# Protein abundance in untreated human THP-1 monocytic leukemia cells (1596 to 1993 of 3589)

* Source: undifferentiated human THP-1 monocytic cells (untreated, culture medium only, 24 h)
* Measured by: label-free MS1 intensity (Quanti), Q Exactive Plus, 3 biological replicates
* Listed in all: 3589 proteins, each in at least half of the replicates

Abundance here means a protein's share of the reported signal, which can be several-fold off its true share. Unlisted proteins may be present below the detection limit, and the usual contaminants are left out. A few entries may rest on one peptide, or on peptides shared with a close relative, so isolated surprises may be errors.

Q9HBB2 (Cytoplasmic aconitate hydratase): 60 ppm; MSRA (Mitochondrial peptide methionine sulfoxide reductase): 60 ppm; LARP1 (La-related protein 1): 60 ppm; NDUFA9 (NADH dehydrogenase [ubiquinone] 1 alpha subcomplex subunit 9, mitochondrial): 60 ppm; LGALS9B/LGALS9C (Galectin-9B): 60 ppm; HRAS/NRAS/KRAS (GTPase HRas): 60 ppm; DCTPP1 (dCTP pyrophosphatase 1): 60 ppm; DDX27 (Probable ATP-dependent RNA helicase DDX27): 60 ppm; NAMPT (Nicotinamide phosphoribosyltransferase): 60 ppm; DIABLO (Diablo IAP-binding mitochondrial protein): 59 ppm; GATAD2A (Transcriptional repressor p66-alpha): 59 ppm; TSNAX (Translin-associated protein X): 59 ppm; SEPTIN6 (Septin-6): 59 ppm; NDUFV2 (NADH dehydrogenase [ubiquinone] flavoprotein 2, mitochondrial): 59 ppm; COPS8 (COP9 signalosome complex subunit 8): 59 ppm; D6RCE2 (Tetratricopeptide repeat protein 37): 59 ppm; C9JVB6 (Mitochondrial ribonuclease P protein 1): 59 ppm; SNAP91/PICALM (Clathrin coat assembly protein AP180): 59 ppm; MPC2 (Mitochondrial pyruvate carrier 2): 58 ppm; OPLAH (5-oxoprolinase): 58 ppm; DNAJA4 (DnaJ homolog subfamily A member 4): 58 ppm; PBDC1 (Protein PBDC1): 58 ppm; SPCS2 (Signal peptidase complex subunit 2): 58 ppm; NUP107 (Nuclear pore complex protein Nup107): 58 ppm; DNAJA3 (DnaJ homolog subfamily A member 3, mitochondrial): 58 ppm; PELP1 (Proline-, glutamic acid- and leucine-rich protein 1): 58 ppm; GPX4 (Phospholipid hydroperoxide glutathione peroxidase GPX4): 58 ppm; IL4I1 (L-amino-acid oxidase): 57 ppm; HNRNPH2 (Heterogeneous nuclear ribonucleoprotein H2): 57 ppm.
RNPS1 (RNA-binding protein with serine-rich domain 1): 57 ppm; HSDL2 (Hydroxysteroid dehydrogenase-like protein 2): 57 ppm; ABCD1/ABCD2 (ATP-binding cassette sub-family D member 1): 57 ppm; NUP160 (Nuclear pore complex protein Nup160): 57 ppm; RRM2 (Ribonucleoside-diphosphate reductase subunit M2): 57 ppm; LARP7 (La-related protein 7): 57 ppm; DEPDC1 (DEP domain-containing protein 1A): 57 ppm; SNX1 (Sorting nexin-1): 57 ppm; XPO4 (Exportin-4): 57 ppm; SARS2 (Serine--tRNA ligase, mitochondrial): 56 ppm; CTSS (Cathepsin S): 56 ppm; ACAA1 (3-ketoacyl-CoA thiolase, peroxisomal): 56 ppm; ELMO1 (Engulfment and cell motility protein 1): 56 ppm; FAM98B (Protein FAM98B): 56 ppm; NIPSNAP2 (Protein NipSnap homolog 2): 56 ppm; PTDSS1 (Phosphatidylserine synthase 1): 56 ppm; SMARCC2 (SWI/SNF complex subunit SMARCC2): 55 ppm; CLPB (Mitochondrial disaggregase): 55 ppm; LCP2 (Lymphocyte cytosolic protein 2): 55 ppm; EIF2B4 (Translation initiation factor eIF2B subunit delta): 55 ppm; MET7B_HUMAN (Methyltransferase-like protein 7B): 55 ppm; LYPLA2 (Acyl-protein thioesterase 2): 55 ppm; SYAP1 (Synapse-associated protein 1): 55 ppm; TOMM20 (Mitochondrial import receptor subunit TOM20 homolog): 55 ppm; PCYOX1L (Prenylcysteine oxidase 1-like): 55 ppm; DPH5 (Diphthine methyl ester synthase): 55 ppm; PEPD (Xaa-Pro dipeptidase): 55 ppm; ABHD14B (Putative protein-lysine deacylase ABHD14B): 54 ppm; B1AH87 (Putative peripheral benzodiazepine receptor-related protein): 54 ppm.
DNAJC5 (DnaJ homolog subfamily C member 5): 54 ppm; Q6ZSR9 (Uncharacterized protein FLJ45252): 54 ppm; ANO6 (Anoctamin-6): 54 ppm; NDRG1 (Protein NDRG1): 54 ppm; ACY1 (Aminoacylase-1): 54 ppm; ASCC3 (Activating signal cointegrator 1 complex subunit 3): 54 ppm; NCF2/ZKSCAN8 (Neutrophil cytosol factor 2): 54 ppm; PPP1CB (Serine/threonine-protein phosphatase PP1-beta catalytic subunit): 53 ppm; UHRF1 (E3 ubiquitin-protein ligase UHRF1): 53 ppm; PEA15 (Astrocytic phosphoprotein PEA-15): 53 ppm; GLRX5 (Glutaredoxin-related protein 5, mitochondrial): 53 ppm; KRR1 (KRR1 small subunit processome component homolog): 53 ppm; NUFIP2 (FMR1-interacting protein NUFIP2): 53 ppm; M6PR (Cation-dependent mannose-6-phosphate receptor): 53 ppm; RPF2 (Ribosome production factor 2 homolog): 53 ppm; POLR2E (DNA-directed RNA polymerases I, II, and III subunit RPABC1): 52 ppm; NDUFB11 (NADH dehydrogenase [ubiquinone] 1 beta subcomplex subunit 11, mitochondrial): 52 ppm; GNAS (Guanine nucleotide-binding protein G(s) subunit alpha isoforms XLas): 52 ppm; ARHGAP25 (Rho GTPase-activating protein 25): 52 ppm; FAF2 (FAS-associated factor 2): 52 ppm; TMED4 (Transmembrane emp24 domain-containing protein 4): 52 ppm; VPS26A (Vacuolar protein sorting-associated protein 26A): 52 ppm; CHMP5 (Charged multivesicular body protein 5): 52 ppm; SLC39A14 (Metal cation symporter ZIP14): 52 ppm; PDLIM2 (PDZ and LIM domain protein 2): 52 ppm; ANXA6 (Annexin A6): 52 ppm; POLE3 (DNA polymerase epsilon subunit 3): 52 ppm; RPA3 (Replication protein A 14 kDa subunit): 52 ppm; MPST (3-mercaptopyruvate sulfurtransferase): 52 ppm.
TSG101 (Tumor susceptibility gene 101 protein): 52 ppm; FAM50A (Protein FAM50A): 52 ppm; TCOF1 (Treacle protein): 52 ppm; PM14_HUMAN (Pre-mRNA branch site protein p14): 51 ppm; TAP1 (Antigen peptide transporter 1): 51 ppm; OSBPL8 (Oxysterol-binding protein-related protein 8): 51 ppm; H0YL19 (WD repeat-containing protein 61): 51 ppm; BCAS2 (Pre-mRNA-splicing factor SPF27): 51 ppm; RAE1 (mRNA export factor RAE1): 51 ppm; COPS3 (COP9 signalosome complex subunit 3): 51 ppm; ALDH3B1 (Aldehyde dehydrogenase family 3 member B1): 51 ppm; XPNPEP3 (Xaa-Pro aminopeptidase 3): 51 ppm; REPS1/REPS2 (RalBP1-associated Eps domain-containing protein 1): 51 ppm; NUDT2 (Bis(5'-nucleosyl)-tetraphosphatase [asymmetrical]): 51 ppm; NFKB1 (Nuclear factor NF-kappa-B p105 subunit): 51 ppm; TAF15 (TATA-binding protein-associated factor 2N): 51 ppm; ME1 (NADP-dependent malic enzyme): 51 ppm; UBLCP1 (Ubiquitin-like domain-containing CTD phosphatase 1): 51 ppm; UQCR10 (Cytochrome b-c1 complex subunit 9): 50 ppm; NTPCR (Cancer-related nucleoside-triphosphatase): 50 ppm; FNTA (Protein farnesyltransferase/geranylgeranyltransferase type-1 subunit alpha): 50 ppm; QDPR (Dihydropteridine reductase): 50 ppm; TMED5 (Transmembrane emp24 domain-containing protein 5): 50 ppm; RHEB (GTP-binding protein Rheb): 50 ppm; ZC3H15 (Zinc finger CCCH domain-containing protein 15): 50 ppm; PTBP3 (Polypyrimidine tract-binding protein 3): 50 ppm; ATP5F1EP2/ATP5F1E (ATP synthase subunit epsilon-like protein, mitochondrial): 50 ppm; ARID1A/ARID1B (AT-rich interactive domain-containing protein 1A): 50 ppm; BUB3 (Mitotic checkpoint protein BUB3): 50 ppm.
POLR2C (DNA-directed RNA polymerase II subunit RPB3): 50 ppm; CSTF2 (Cleavage stimulation factor subunit 2): 50 ppm; MRPL38 (Large ribosomal subunit protein mL38): 50 ppm; NAA10/NAA11 (N-alpha-acetyltransferase 10): 50 ppm; HCK (Tyrosine-protein kinase HCK): 49 ppm; LIG3 (DNA ligase 3): 49 ppm; LIG1/DTWD1 (DNA ligase 1): 49 ppm; TMEM205 (Transmembrane protein 205): 49 ppm; BAG6 (Large proline-rich protein BAG6): 49 ppm; ECPAS (Proteasome adapter and scaffold protein ECM29): 49 ppm; A8MYZ9 (Cat eye syndrome critical region protein 5): 49 ppm; OAT (Ornithine aminotransferase, mitochondrial): 49 ppm; TYROBP (TYRO protein tyrosine kinase-binding protein): 49 ppm; H1-10 (Histone H1.10): 49 ppm; CEBPZ (CCAAT/enhancer-binding protein zeta): 49 ppm; PPP6R3 (Serine/threonine-protein phosphatase 6 regulatory subunit 3): 49 ppm; ZRANB2 (Zinc finger Ran-binding domain-containing protein 2): 49 ppm; OR10AG1 (Olfactory receptor 10AG1): 49 ppm; RFC4 (Replication factor C subunit 4): 49 ppm; TM9SF4 (Transmembrane 9 superfamily member 4): 49 ppm; DHRS9 (Dehydrogenase/reductase SDR family member 9): 49 ppm; HMBS (Porphobilinogen deaminase): 49 ppm; TCIRG1 (V-type proton ATPase 116 kDa subunit a 3): 49 ppm; GTF2B (Transcription initiation factor IIB): 48 ppm; DCXR (L-xylulose reductase): 48 ppm; LSM4 (U6 snRNA-associated Sm-like protein LSm4): 48 ppm; MICOS13 (MICOS complex subunit MIC13): 48 ppm; CC2D1B (Coiled-coil and C2 domain-containing protein 1B): 48 ppm; BRIX1 (Ribosome biogenesis protein BRX1 homolog): 48 ppm.
SNRPC (U1 small nuclear ribonucleoprotein C): 48 ppm; SNX12 (Sorting nexin-12): 48 ppm; CPSF2 (Cleavage and polyadenylation specificity factor subunit 2): 48 ppm; NDUFA5 (NADH dehydrogenase [ubiquinone] 1 alpha subcomplex subunit 5): 48 ppm; DHX30 (ATP-dependent RNA helicase DHX30): 48 ppm; CTNNBL1 (Beta-catenin-like protein 1): 48 ppm; AASDHPPT (L-aminoadipate-semialdehyde dehydrogenase-phosphopantetheinyl transferase): 47 ppm; TRIM33 (E3 ubiquitin-protein ligase TRIM33): 47 ppm; VAC14 (Protein VAC14 homolog): 47 ppm; UCK2/UCK1 (Uridine-cytidine kinase 2): 47 ppm; GCDH (Glutaryl-CoA dehydrogenase, mitochondrial): 47 ppm; DENR (Density-regulated protein): 47 ppm; NDUFA10 (NADH dehydrogenase [ubiquinone] 1 alpha subcomplex subunit 10, mitochondrial): 47 ppm; RRBP1/NIN (Ribosome-binding protein 1): 47 ppm; SDF4 (45 kDa calcium-binding protein): 47 ppm; MRPL1 (Large ribosomal subunit protein uL1m): 47 ppm; RLF (Zinc finger protein Rlf): 47 ppm; PDCD10 (Programmed cell death protein 10): 47 ppm; MAP1S (Microtubule-associated protein 1S): 47 ppm; SMARCE1 (SWI/SNF-related matrix-associated actin-dependent regulator of chromatin subfamily E member 1): 47 ppm; TBL3 (Transducin beta-like protein 3): 47 ppm; SELENOH (Selenoprotein H): 47 ppm; TRADD (Tumor necrosis factor receptor type 1-associated DEATH domain protein): 47 ppm; POGLUT1 (Protein O-glucosyltransferase 1): 47 ppm; SRP54 (Signal recognition particle subunit SRP54): 47 ppm; WDR77 (Methylosome protein WDR77): 47 ppm; GMPPB (Mannose-1-phosphate guanylyltransferase catalytic subunit beta): 47 ppm; PDCL3 (Phosducin-like protein 3): 46 ppm; PIP4K2A (Phosphatidylinositol 5-phosphate 4-kinase type-2 alpha): 46 ppm.
ERO1A (ERO1-like protein alpha): 46 ppm; EHD1 (EH domain-containing protein 1): 46 ppm; DHSB_HUMAN (Succinate dehydrogenase [ubiquinone] iron-sulfur subunit, mitochondrial): 46 ppm; GSDMD (Gasdermin-D): 46 ppm; PIGS (GPI-anchor transamidase component PIGS): 46 ppm; PPIL4 (Peptidyl-prolyl cis-trans isomerase-like 4): 46 ppm; RTF1 (RNA polymerase-associated protein RTF1 homolog): 46 ppm; AGFG1 (Arf-GAP domain and FG repeat-containing protein 1): 46 ppm; POLD3 (DNA polymerase delta subunit 3): 46 ppm; PDLIM5 (PDZ and LIM domain protein 5): 46 ppm; MAGT1 (Dolichyl-diphosphooligosaccharide--protein glycosyltransferase subunit MAGT1): 46 ppm; MMUT (Methylmalonyl-CoA mutase, mitochondrial): 46 ppm; NOL6 (Nucleolar protein 6): 46 ppm; PTPN1 (Tyrosine-protein phosphatase non-receptor type 1): 45 ppm; ARAP1 (Arf-GAP with Rho-GAP domain, ANK repeat and PH domain-containing protein 1): 45 ppm; PTMA (Prothymosin alpha): 45 ppm; GPS1 (COP9 signalosome complex subunit 1): 45 ppm; NUP88 (Nuclear pore complex protein Nup88): 45 ppm; MGST3 (Glutathione S-transferase 3, mitochondrial): 45 ppm; BAZ1B (Tyrosine-protein kinase BAZ1B): 45 ppm; PPIL1 (Peptidyl-prolyl cis-trans isomerase-like 1): 45 ppm; EIF3M (Eukaryotic translation initiation factor 3 subunit M): 45 ppm; TNFAIP8L2 (Tumor necrosis factor alpha-induced protein 8-like protein 2): 45 ppm; TFG (Protein TFG): 45 ppm; CLTA (Clathrin light chain A): 45 ppm; ACTR1B (Beta-centractin): 45 ppm; OXCT1 (Succinyl-CoA:3-ketoacid coenzyme A transferase 1, mitochondrial): 45 ppm; ILK (Scaffold protein ILK): 44 ppm; ARFGAP2 (ADP-ribosylation factor GTPase-activating protein 2): 44 ppm.
RAB8A (Ras-related protein Rab-8A): 44 ppm; LAMTOR3 (Ragulator complex protein LAMTOR3): 44 ppm; SH3GLB1 (Endophilin-B1): 44 ppm; CIAPIN1 (Anamorsin): 44 ppm; TTN (Titin): 44 ppm; YLPM1 (YLP motif-containing protein 1): 44 ppm; ATXN2 (Ataxin-2): 44 ppm; UBE2Q1/UBE2Q2 (Ubiquitin-conjugating enzyme E2 Q1): 44 ppm; URB1 (Nucleolar pre-ribosomal-associated protein 1): 44 ppm; H0YCY6 (Bifunctional ATP-dependent dihydroxyacetone kinase/FAD-AMP lyase (cyclizing)): 44 ppm; TATDN1 (Deoxyribonuclease TATDN1): 44 ppm; TBC1D9B/TBC1D9 (TBC1 domain family member 9B): 44 ppm; THUMPD1 (THUMP domain-containing protein 1): 44 ppm; TOLLIP (Toll-interacting protein): 44 ppm; SLC7A5 (Large neutral amino acids transporter small subunit 1): 44 ppm; PPP2R5D (Serine/threonine-protein phosphatase 2A 56 kDa regulatory subunit delta isoform): 44 ppm; NIT1 (Deaminated glutathione amidase): 43 ppm; P4HA1 (Prolyl 4-hydroxylase subunit alpha-1): 43 ppm; RAB44 (Ras-related protein Rab-44): 43 ppm; SRRM1 (Serine/arginine repetitive matrix protein 1): 43 ppm; BCKDK (Branched-chain alpha-ketoacid dehydrogenase kinase): 43 ppm; ENOPH1 (Enolase-phosphatase E1): 43 ppm; NDUFA8 (NADH dehydrogenase [ubiquinone] 1 alpha subcomplex subunit 8): 43 ppm; ALAD (Delta-aminolevulinic acid dehydratase): 43 ppm; HDGFL2 (Hepatoma-derived growth factor-related protein 2): 43 ppm; AP2A2 (AP-2 complex subunit alpha-2): 43 ppm; PRPF31 (U4/U6 small nuclear ribonucleoprotein Prp31): 43 ppm; CPPED1 (Serine/threonine-protein phosphatase CPPED1): 42 ppm; LYRM7 (Complex III assembly factor LYRM7): 42 ppm.
TFAM (Transcription factor A, mitochondrial): 42 ppm; SPTLC1 (Serine palmitoyltransferase 1): 42 ppm; PDE12 (2',5'-phosphodiesterase 12): 42 ppm; EPS15L1 (Epidermal growth factor receptor substrate 15-like 1): 42 ppm; UROD (Uroporphyrinogen decarboxylase): 42 ppm; NPLOC4 (Nuclear protein localization protein 4 homolog): 42 ppm; BTK/EPHA2/EPHA3/… (Tyrosine-protein kinase BTK): 42 ppm; PSMD9 (26S proteasome non-ATPase regulatory subunit 9): 42 ppm; PPP1R9B/PPP1R9A (Neurabin-2): 42 ppm; GATAD2B (Transcriptional repressor p66-beta): 42 ppm; STX4 (Syntaxin-4): 42 ppm; RHOT2 (Mitochondrial Rho GTPase 2): 42 ppm; NUBP2 (Cytosolic Fe-S cluster assembly factor NUBP2): 42 ppm; NDUFV1 (NADH dehydrogenase [ubiquinone] flavoprotein 1, mitochondrial): 42 ppm; NAT1 (Arylamine N-acetyltransferase 1): 42 ppm; HS1BP3 (HCLS1-binding protein 3): 42 ppm; SYNGR2 (Synaptogyrin-2): 42 ppm; SPCS3 (Signal peptidase complex subunit 3): 42 ppm; TRAPPC11 (Trafficking protein particle complex subunit 11): 42 ppm; EXOSC7 (Exosome complex component RRP42): 42 ppm; NUP85 (Nuclear pore complex protein Nup85): 42 ppm; XPOT (Exportin-T): 42 ppm; E9PS17 (N-terminal kinase-like protein): 41 ppm; HMGCL (Hydroxymethylglutaryl-CoA lyase, mitochondrial): 41 ppm; MRC2 (C-type mannose receptor 2): 41 ppm; F8VVU2 (Testis expressed basic protein 1): 41 ppm; CUL4A (Cullin-4A): 41 ppm; CAMK1/CAMK1D (Calcium/calmodulin-dependent protein kinase type 1): 41 ppm; GOLGA3 (Golgin subfamily A member 3): 41 ppm.
POFUT1 (GDP-fucose protein O-fucosyltransferase 1): 41 ppm; SPG20_HUMAN (Spartin): 41 ppm; TP53RK (EKC/KEOPS complex subunit TP53RK): 41 ppm; SMU1 (WD40 repeat-containing protein SMU1): 41 ppm; STAT6 (Signal transducer and activator of transcription 6): 41 ppm; KIFC1 (Kinesin-like protein KIFC1): 41 ppm; PAPOLA/PAPOLG (Poly(A) polymerase alpha): 41 ppm; TYMS (Thymidylate synthase): 41 ppm; RAB31/RAB22A (Ras-related protein Rab-31): 41 ppm; SNRPGP15/SNRPG (Putative small nuclear ribonucleoprotein G-like protein 15): 41 ppm; ABCF2 (ATP-binding cassette sub-family F member 2): 40 ppm; GUK1 (Guanylate kinase): 40 ppm; CBX1 (Chromobox protein homolog 1): 40 ppm; RECQL (ATP-dependent DNA helicase Q1): 40 ppm; E9PQD8 (Parkinson disease 7 domain-containing protein 1): 40 ppm; BUD31 (Protein BUD31 homolog): 40 ppm; FOXK1 (Forkhead box protein K1): 40 ppm; FADS2 (Acyl-CoA 6-desaturase): 40 ppm; Q5T7A2 (Chaperone activity of bc1 complex-like, mitochondrial): 40 ppm; MRPL4 (Large ribosomal subunit protein uL4m): 40 ppm; MACF1 (Microtubule-actin cross-linking factor 1, isoforms 1/2/3/4/5): 40 ppm; MRPL44 (Large ribosomal subunit protein mL44): 40 ppm; OXSR1 (Serine/threonine-protein kinase OSR1): 40 ppm; EIF2B1 (Translation initiation factor eIF2B subunit alpha): 40 ppm; RAB18 (Ras-related protein Rab-18): 40 ppm; HACD3 (Very-long-chain (3R)-3-hydroxyacyl-CoA dehydratase 3): 40 ppm; SQSTM1 (Sequestosome-1): 40 ppm; HMGN3 (High mobility group nucleosome-binding domain-containing protein 3): 40 ppm; COMMD9 (COMM domain-containing protein 9): 40 ppm.
CARS2 (Probable cysteine--tRNA ligase, mitochondrial): 40 ppm; RAD23A (UV excision repair protein RAD23 homolog A): 40 ppm; ABCF1 (ATP-binding cassette sub-family F member 1): 40 ppm; CDK5RAP3 (CDK5 regulatory subunit-associated protein 3): 39 ppm; PLAA (Phospholipase A-2-activating protein): 39 ppm; MRPL22 (Large ribosomal subunit protein uL22m): 39 ppm; E7EQI7 (WASH complex subunit strumpellin): 39 ppm; TM9SF2 (Transmembrane 9 superfamily member 2): 39 ppm; PHF5A (PHD finger-like domain-containing protein 5A): 39 ppm; TMEM131 (Transmembrane protein 131): 39 ppm; DPY30 (Protein dpy-30 homolog): 39 ppm; LAS1L (Ribosomal biogenesis protein LAS1L): 39 ppm; ARHGAP9 (Rho GTPase-activating protein 9): 39 ppm; SMAP (Small acidic protein): 39 ppm; GMPPA (Mannose-1-phosphate guanylyltransferase regulatory subunit alpha): 39 ppm; LZIC (Protein LZIC): 39 ppm; NIF3L1 (NIF3-like protein 1): 39 ppm; UBXN1 (UBX domain-containing protein 1): 39 ppm; SNX27 (Sorting nexin-27): 39 ppm; SREK1 (Splicing regulatory glutamine/lysine-rich protein 1): 39 ppm; WDR5 (WD repeat-containing protein 5): 39 ppm; DR1 (Protein Dr1): 39 ppm; CCDC40 (Coiled-coil domain-containing protein 40): 39 ppm; FAR1 (Fatty acyl-CoA reductase 1): 39 ppm; SCFD1 (Sec1 family domain-containing protein 1): 39 ppm; HDHD2 (Haloacid dehalogenase-like hydrolase domain-containing protein 2): 39 ppm; BIN2/AMPH/BIN1 (Bridging integrator 2): 39 ppm; MORF4L1 (Mortality factor 4-like protein 1): 38 ppm; GOLGA7 (Golgin subfamily A member 7): 38 ppm.
EEF1E1 (Eukaryotic translation elongation factor 1 epsilon-1): 38 ppm; IPO8 (Importin-8): 38 ppm; MCCC1 (Methylcrotonoyl-CoA carboxylase subunit alpha, mitochondrial): 38 ppm; GPNMB (Transmembrane glycoprotein NMB): 38 ppm; BRI3BP (BRI3-binding protein): 38 ppm; ERLIN1 (Erlin-1): 38 ppm; NOP2 (28S rRNA (cytosine(4447)-C(5))-methyltransferase): 38 ppm; TMA16 (Translation machinery-associated protein 16): 38 ppm; ATP2B4 (Plasma membrane calcium-transporting ATPase 4): 38 ppm; ZPR1 (Zinc finger protein ZPR1): 38 ppm; UBAC2 (Ubiquitin-associated domain-containing protein 2): 38 ppm; LUC7L (Putative RNA-binding protein Luc7-like 1): 38 ppm; MMP19/VTN (Matrix metalloproteinase-19): 38 ppm; ZFR (Zinc finger RNA-binding protein): 38 ppm; MRPS7 (Small ribosomal subunit protein uS7m): 38 ppm; PFAS (Phosphoribosylformylglycinamidine synthase): 38 ppm; TLE3 (Transducin-like enhancer protein 3): 38 ppm; FLOT2 (Flotillin-2): 38 ppm; IAH1 (Isoamyl acetate-hydrolyzing esterase 1 homolog): 38 ppm; ISY1 (Pre-mRNA-splicing factor ISY1 homolog): 38 ppm; PLCB3 (1-phosphatidylinositol 4,5-bisphosphate phosphodiesterase beta-3): 38 ppm; GORASP2 (Golgi reassembly-stacking protein 2): 38 ppm; STOM (Stomatin): 38 ppm; LAMTOR2 (Ragulator complex protein LAMTOR2): 38 ppm; NIFK (MKI67 FHA domain-interacting nucleolar phosphoprotein): 38 ppm; TIMM8B (Mitochondrial import inner membrane translocase subunit Tim8 B): 37 ppm; TARS2 (Threonine--tRNA ligase, mitochondrial): 37 ppm; CEP170P1/CEP170 (Cep170-like protein): 37 ppm; PRKAR1A (cAMP-dependent protein kinase type I-alpha regulatory subunit): 37 ppm.
GALT (Galactose-1-phosphate uridylyltransferase): 37 ppm; PIN1 (Peptidyl-prolyl cis-trans isomerase NIMA-interacting 1): 37 ppm; VCPIP1 (Deubiquitinating protein VCPIP1): 37 ppm; CDK5 (Cyclin-dependent kinase 5): 37 ppm; PPIC (Peptidyl-prolyl cis-trans isomerase C): 37 ppm; RING1/RNF2 (E3 ubiquitin-protein ligase RING1): 37 ppm; CUL3 (Cullin-3): 37 ppm; POLD2 (DNA polymerase delta subunit 2): 37 ppm; RBM10 (RNA-binding protein 10): 37 ppm; TRMT6 (tRNA (adenine(58)-N(1))-methyltransferase non-catalytic subunit TRM6): 37 ppm; NELFE (Negative elongation factor E): 37 ppm; VKORC1L1 (Vitamin K epoxide reductase complex subunit 1-like protein 1): 37 ppm; CCDC150/KDELR2 (Coiled-coil domain-containing protein 150): 37 ppm; LRCH4 (Leucine-rich repeat and calponin homology domain-containing protein 4): 37 ppm; AUP1 (Lipid droplet-regulating VLDL assembly factor AUP1): 36 ppm; TOMM5 (Mitochondrial import receptor subunit TOM5 homolog): 36 ppm; CERS2 (Ceramide synthase 2): 36 ppm; ITGAM (Integrin alpha-M): 36 ppm; PRPF38A (Pre-mRNA-splicing factor 38A): 36 ppm; DHX38 (Pre-mRNA-splicing factor ATP-dependent RNA helicase PRP16): 36 ppm; TIMM8A (Mitochondrial import inner membrane translocase subunit Tim8 A): 36 ppm; ZNF638 (Zinc finger protein 638): 36 ppm; BCL2 (Apoptosis regulator Bcl-2): 36 ppm; ATP6AP2 (Renin receptor): 36 ppm; SMNDC1 (Survival of motor neuron-related-splicing factor 30): 36 ppm; STX12 (Syntaxin-12): 36 ppm; PIK3CD (Phosphatidylinositol 4,5-bisphosphate 3-kinase catalytic subunit delta isoform): 36 ppm; DEGS1 (Sphingolipid delta(4)-desaturase DES1): 36 ppm; SAP30BP (SAP30-binding protein): 36 ppm.
NCKAP1L (Nck-associated protein 1-like): 36 ppm; MPG (DNA-3-methyladenine glycosylase): 36 ppm; NELFB (Negative elongation factor B): 36 ppm; FIS1 (Mitochondrial fission 1 protein): 35 ppm; GSTM1/GSTM4 (Glutathione S-transferase Mu 1): 35 ppm; ATP6V1F (V-type proton ATPase subunit F): 35 ppm; PDLIM1 (PDZ and LIM domain protein 1): 35 ppm; IDI1 (Isopentenyl-diphosphate Delta-isomerase 1): 35 ppm; DYNLRB1/DYNLRB2 (Dynein light chain roadblock-type 1): 35 ppm; PLP2 (Proteolipid protein 2): 35 ppm; INTS3 (Integrator complex subunit 3): 35 ppm; AGO1 (Protein argonaute-1): 35 ppm; GCLM (Glutamate--cysteine ligase regulatory subunit): 35 ppm; GOLT1B (Vesicle transport protein GOT1B): 35 ppm; HTATSF1 (17S U2 SnRNP complex component HTATSF1): 35 ppm; MECR (Enoyl-[acyl-carrier-protein] reductase, mitochondrial): 35 ppm; SLC25A11 (Mitochondrial 2-oxoglutarate/malate carrier protein): 35 ppm; MBOAT7 (Membrane-bound acylglycerophosphatidylinositol O-acyltransferase MBOAT7): 35 ppm; ABHD12 (Lysophosphatidylserine lipase ABHD12): 35 ppm; VAPB (Vesicle-associated membrane protein-associated protein B/C): 35 ppm; LRRC40 (Leucine-rich repeat-containing protein 40): 35 ppm.